Arabidopsis thaliana NEDD8-activating enzyme E1 regulatory subunit AXR1 (AXR1)

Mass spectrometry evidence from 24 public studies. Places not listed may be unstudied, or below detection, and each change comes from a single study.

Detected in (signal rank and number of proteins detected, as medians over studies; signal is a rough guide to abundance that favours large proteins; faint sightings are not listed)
• cell suspension culture  rank 1500 of 4800 (1 study)
• leaf epidermis  rank 1800 of 3700 (1 study)
• whole plant  rank 2200 of 4600 (4 studies, 1000 to 2900)
• seedling  rank 2300 of 5000 (8 studies, middle half 1900 to 2700)
• mature pollen  rank 2000 of 3700 (1 study)
• cultured cells  rank 2400 of 4700 (2 studies, 1800 to 2900)
• leaf epidermis (Arabidopsis thaliana with Fusarium graminearum)  rank 2200 of 3600 (1 study)
• seed  rank 3500 of 7800 (1 study)
• root  rank 3200 of 6200 (4 studies, 1300 to 5300)

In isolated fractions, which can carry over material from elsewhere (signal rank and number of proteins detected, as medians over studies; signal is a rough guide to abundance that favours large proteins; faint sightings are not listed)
• cell suspension culture, soluble fraction  rank 1200 of 6000 (1 study)

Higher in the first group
• seeds of Arabidopsis thaliana accession Col-0 | imbibed (48 h) vs freshly harvested seeds, polysomal fraction | 4.4x (n=3)
• whole Arabidopsis thaliana plants | var1-1 mutant vs wild type, under cold stress at 12 °C | 2.5x (n=3)
• Arabidopsis thaliana Col-0 plants | nitrogen starvation vs control with nitrogen | 1.6x (n=4)

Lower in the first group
• seeds of Arabidopsis thaliana accession Cvi-0 vs seeds of Arabidopsis thaliana accession Col-0 | Cvi-0 vs Col-0, imbibed seeds, monosomal fraction | 2.4x (n=3)
• seeds of Arabidopsis thaliana accession Cvi-0 vs seeds of Arabidopsis thaliana accession Col-0 | Cvi-0 vs Col-0, imbibed seeds, polysomal fraction | 2.9x (n=3)